**PE 17:0_20:3**

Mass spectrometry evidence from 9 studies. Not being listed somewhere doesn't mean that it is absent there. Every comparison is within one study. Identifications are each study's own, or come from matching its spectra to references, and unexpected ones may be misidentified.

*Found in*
- Abram cells (Canis lupus familiaris) — 1 study
- Angus cells (Canis lupus familiaris) — 1 study
- Bliley cells (Canis lupus familiaris) — 1 study
- C2 cells (Canis lupus familiaris) — 1 study
- CML10C2 cells (Canis lupus familiaris) — 1 study
- CML6M cells (Canis lupus familiaris) — 1 study
- CMT12 cells (Canis lupus familiaris) — 1 study
- CMT27 cells (Canis lupus familiaris) — 1 study
- CTAC cells (Canis lupus familiaris) — 1 study
- Cindy-HSA cells (Canis lupus familiaris) — 1 study
- D17 cells (Canis lupus familiaris) — 1 study
- DH82 cells (Canis lupus familiaris) — 1 study
- Den-HSA cells (Canis lupus familiaris) — 1 study
- Gracie cells (Canis lupus familiaris) — 1 study
- HMPOS cells (Canis lupus familiaris) — 1 study
- Jones cells (Canis lupus familiaris) — 1 study
- McKinley cells (Canis lupus familiaris) — 1 study
- Moresco cells (Canis lupus familiaris) — 1 study
- OS24 cells (Canis lupus familiaris) — 1 study
- OSA8 cells (Canis lupus familiaris) — 1 study
- PARKS cells (Canis lupus familiaris) — 1 study
- SB cells (Canis lupus familiaris) — 1 study
- STSA-1 cells (Canis lupus familiaris) — 1 study
- Tyler1 cells (Canis lupus familiaris) — 1 study
- Tyler2 cells (Canis lupus familiaris) — 1 study
- Yamane cells (Canis lupus familiaris) — 1 study
- skeletal muscle (Danio rerio) — 1 study
- MCF-7 cells (Homo sapiens) — 1 study
- T-47D cells (Homo sapiens) — 1 study
- A549 cells (Homo sapiens) — 1 study
- MIA PaCa-2 cells (Homo sapiens) — 1 study
- RCC4 cells (Homo sapiens) — 1 study
- adrenal gland (Mus musculus) — 1 study
- bone marrow-derived macrophages (Mus musculus) — 1 study
- liver (Mus musculus) — 1 study

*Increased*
- Fads2 knockout vs wild type [adrenal gland of 8-10 week old male C57BL/6J mice]: 5-fold (n=3)
- TLR2 ligand (24 h) vs untreated [bone marrow-derived macrophages differentiated in culture from C57BL/6J mice]: 1.7-fold (n=4)
- TLR4 ligand (24 h) vs untreated [bone marrow-derived macrophages differentiated in culture from C57BL/6J mice]: 1.7-fold (n=4)
- TLR7 ligand (24 h) vs untreated [bone marrow-derived macrophages differentiated in culture from C57BL/6J mice]: 2-fold (n=4)
- TLR9 ligand (24 h) vs untreated [bone marrow-derived macrophages differentiated in culture from C57BL/6J mice]: 2-fold (n=4); this study has 4 more such comparisons
- TLR2 ligand (48 h) vs untreated [bone marrow-derived macrophages from C57BL/6J mice]: 1.8-fold (n=4)
- TLR4 ligand (48 h) vs untreated [bone marrow-derived macrophages from C57BL/6J mice]: 2.7-fold (n=4)
- TLR7 ligand (48 h) vs untreated [bone marrow-derived macrophages from C57BL/6J mice]: 1.7-fold (n=4)
- TLR4 ligand (48 h) vs untreated, in MyD88 knockout [bone marrow-derived macrophages from C57BL/6J mice]: 2.1-fold (n=4)
- interferon-beta vs untreated [bone marrow-derived macrophages from C57BL/6J mice, wild-type]: 1.8-fold (n=4)
- TLR4 ligand vs untreated [bone marrow-derived macrophages from C57BL/6J mice, wild-type]: 2.1-fold (n=4)
- TLR4 ligand plus interferon-gamma vs untreated [bone marrow-derived macrophages from C57BL/6J mice, wild-type]: 2.9-fold (n=4)
- TLR4 ligand plus interferon-gamma vs untreated, in IFNAR knockout cells [bone marrow-derived macrophages from C57BL/6J mice, IFNAR knockout]: 1.8-fold (n=4)
- giredestrant plus palbociclib (7 days) vs DMSO [human MCF-7 breast cancer cells]: 1.6-fold (n=4)
- palbociclib (200 nM, 7 days) vs DMSO [human T-47D breast cancer cells]: 1.9-fold (n=4)
- giredestrant plus palbociclib (7 days) vs DMSO [human T-47D breast cancer cells]: 1.9-fold (n=4)